## Human plasma proteins captured by oxidized versus native PAPC liposomes (SDS eluate)

Pooled human EDTA plasma was incubated with biotinylated liposomes containing either oxidized PAPC (OxPAPC) or its unoxidized parent phospholipid. The liposomes and their bound proteins were collected on streptavidin beads. OxPAPC is a mixture of oxidized arachidonoyl phosphatidylcholines, a class of toxic, pro-inflammatory lipids carried on oxidized LDL. After successive urea and CHAPS elutions, the remaining proteins were stripped off with SDS, and this fraction is compared here.

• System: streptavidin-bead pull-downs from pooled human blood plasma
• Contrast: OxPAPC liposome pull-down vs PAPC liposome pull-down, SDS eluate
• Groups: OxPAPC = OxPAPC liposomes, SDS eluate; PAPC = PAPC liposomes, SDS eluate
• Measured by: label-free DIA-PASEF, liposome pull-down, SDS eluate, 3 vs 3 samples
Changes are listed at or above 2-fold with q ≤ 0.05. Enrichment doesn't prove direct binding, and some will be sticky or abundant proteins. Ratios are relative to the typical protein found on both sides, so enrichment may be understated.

Of 339 proteins tested, 23 were enriched.

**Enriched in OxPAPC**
Apolipoprotein A-IV (APOA4): 7.9-fold, 3/3 agree; Alpha-1-antitrypsin (SERPINA1): 4.9-fold, 3/3 agree; Apolipoprotein A-I (APOA1): 4.6-fold, 3/3 agree; Antithrombin-III (SERPINC1): 4.3-fold, 3/3 agree; Sushi, nidogen and EGF-like domain-containing protein 1 (SNED1): 4.1-fold, 3/3 agree; Carboxypeptidase B2 (CPB2): 3.1-fold, 3/3 agree; Angiotensinogen (AGT): 3.1-fold, 3/3 agree; Serum paraoxonase/lactonase 3 (PON3): 3-fold, 3/3 agree; Alpha-1-antichymotrypsin (SERPINA3): 3-fold, 3/3 agree; Protein Z-dependent protease inhibitor (SERPINA10): 2.8-fold, 3/3 agree; Apolipoprotein M (APOM): 2.8-fold, 3/3 agree; Phosphatidylinositol-glycan-specific phospholipase D (GPLD1): 2.8-fold, 3/3 agree; Alpha-2-antiplasmin (SERPINF2): 2.7-fold, 3/3 agree; Lipopolysaccharide-binding protein (LBP): 2.7-fold, 3/3 agree; Phosphatidylcholine-sterol acyltransferase (LCAT): 2.5-fold, 3/3 agree; Selenoprotein P (SELENOP): 2.5-fold, 3/3 agree; Apolipoprotein L1 (APOL1): 2.4-fold, 3/3 agree; Serum amyloid A-1 protein (SAA1/SAA2): 2.4-fold, 3/3 agree.
Haptoglobin-related protein (HPR): 2.3-fold, 3/3 agree; Hemoglobin subunit beta (HBB): 2.2-fold, 3/3 agree; Apolipoprotein C-I (APOC1): 2.1-fold, 3/3 agree; Insulin-like growth factor-binding protein complex acid labile subunit (IGFALS): 2.1-fold, 3/3 agree; Adipocyte plasma membrane-associated protein (APMAP): 2-fold, 3/3 agree.

Many of the enriched proteins are HDL components, including apolipoproteins A-I, A-IV, M, C-I and L1, paraoxonase 3, LCAT, GPLD1 and serum amyloid A. Part of this signal may therefore reflect capture of whole HDL particles. Hemoglobin beta points to some red-cell lysis in the plasma. The three replicates are repeat pull-downs from one plasma pool, not samples from separate donors.